# gamma-Glutamylaspartic acid

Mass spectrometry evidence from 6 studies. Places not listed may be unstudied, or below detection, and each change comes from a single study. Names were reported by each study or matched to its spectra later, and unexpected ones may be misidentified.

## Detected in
latex (Hevea brasiliensis) [1 study]
IMR-90 cells (Homo sapiens) [1 study]
blood plasma (Mus musculus) [1 study]
liver (Mus musculus) [1 study]
gastrocnemius muscle (Mus musculus) [1 study]
cultured cells (Porphyromonas gingivalis) [1 study]